Oryza sativa Os01g0896500 (Os01g0896500 protein)

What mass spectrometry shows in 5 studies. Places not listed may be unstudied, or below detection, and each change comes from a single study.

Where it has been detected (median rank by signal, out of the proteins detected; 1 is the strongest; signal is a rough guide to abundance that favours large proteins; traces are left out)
- seedling [#670 of 4200 (1 study)]
- leaf [#940 of 7500 (3 studies, 170 to 2000)]
- shoot (Oryza sativa with Rhizoctonia solani) [#1200 of 4300 (1 study)]
- shoot [#1300 of 4300 (1 study)]

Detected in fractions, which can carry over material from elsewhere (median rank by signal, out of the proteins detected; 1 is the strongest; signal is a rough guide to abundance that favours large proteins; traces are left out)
- shoot, extracellular vesicles (Oryza sativa with Rhizoctonia solani) [#880 of 3300 (1 study)]
- shoot, extracellular vesicles [#1100 of 3900 (1 study)]